# Rattus norvegicus Mtcl1 – Microtubule crosslinking factor 1

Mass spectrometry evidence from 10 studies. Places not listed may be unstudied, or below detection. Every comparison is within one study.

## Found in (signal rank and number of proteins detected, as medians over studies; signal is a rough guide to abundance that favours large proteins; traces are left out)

cultured neuronal cells [rank 2200 of 6300 (1 study)]
heart primordium [rank 3300 of 7200 (1 study)]
frontal cortex [rank 4400 of 6700 (1 study)]
hippocampus [rank 5100 of 8500 (2 studies, 4200 to 6000)]
INS-1E cells [rank 5700 of 10000 (1 study)]
neurointermediate lobe of pituitary [rank 4800 of 7000 (1 study)]

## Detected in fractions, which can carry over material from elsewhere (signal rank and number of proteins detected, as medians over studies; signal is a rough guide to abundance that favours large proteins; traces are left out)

INS-1E cells, nucleus [rank 1800 of 9300 (1 study)]

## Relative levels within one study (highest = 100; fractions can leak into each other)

fractions of INS-1E cells: nucleus 100, membranes 11, whole 10, cytoplasm 8

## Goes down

right cerebral cortex of adult rats; MCAO with 14 days reperfusion vs sham: 2.2x (n=4)
membrane-enriched fraction of rat L6 myoblast cell line differentiated into myotubes; 7-day myotubes vs undifferentiated myoblasts: 1.5x (n=3)

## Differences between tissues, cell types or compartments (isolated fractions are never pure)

Rattus norvegicus INS-1E cells; cytoplasm vs total lysate: 1.7x lower (n=3)
Rattus norvegicus INS-1E cells; nucleus vs total lysate: 8.9x higher (n=3)

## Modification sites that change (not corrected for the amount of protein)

T1335 phosphorylation (D4A5D4): differentiated rat L6 myotubes; DNP vs untreated: 3.9x lower (n=4)
T1335 phosphorylation (D4A5D4): differentiated rat L6 myotubes; aripiprazole vs untreated: 2.8x lower (n=4)
T1335 phosphorylation (D4A5D4): differentiated rat L6 myotubes; thapsigargin vs untreated: 1.9x lower (n=4)